Homo sapiens Transient receptor potential cation channel subfamily M member 3 (TRPM3)

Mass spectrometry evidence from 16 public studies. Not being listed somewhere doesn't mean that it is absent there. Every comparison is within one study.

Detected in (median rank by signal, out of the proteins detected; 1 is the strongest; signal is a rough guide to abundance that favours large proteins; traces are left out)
  primary hepatocytes — no. 180 of 1700 (1 study)
  hCMEC/D3 cells — no. 620 of 3200 (1 study)
  skeletal muscle — no. 1800 of 5100 (1 study)
  heart left ventricle — no. 1400 of 2500 (1 study)
  HepaRG cells — no. 1400 of 2400 (1 study)
  kidney cortex — no. 1600 of 3100 (1 study)
  cerebellum — no. 2100 of 3700 (3 studies, 1200 to 2600)
  LS1034 cells — no. 4100 of 7900 (1 study)
  substantia nigra — no. 3400 of 5200 (1 study)
  A549-ACE2 cells (Homo sapiens with Severe acute respiratory syndrome coronavirus 2) — no. 3600 of 5200 (1 study)
  A549-ACE2 cells — no. 3600 of 5100 (1 study)
  white matter — no. 4400 of 6900 (1 study)
  prefrontal cortex — no. 5100 of 8500 (1 study)

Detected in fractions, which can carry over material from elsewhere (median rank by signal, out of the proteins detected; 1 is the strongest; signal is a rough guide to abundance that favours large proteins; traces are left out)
  MCF-12F cells, mitochondria — no. 250 of 2100 (1 study)
  T47D cells, mitochondria — no. 380 of 2100 (1 study)
  MDA-MB-231 cells, mitochondria — no. 430 of 2100 (1 study)
  LS1034 cells, culture medium — no. 1400 of 5700 (1 study)

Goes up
  day 28 of neuronal differentiation vs undifferentiated iPSCs, in human KOLF2.1J iPSCs differentiated into neurons in culture: quantified only in day 28 (n=5)
  TGF-β for 48 h (samples labelled tgfb_1ug) vs untreated, in primary human kidney proximal tubular epithelial cells (hTECs) expanded in culture: 1.3× (n=3)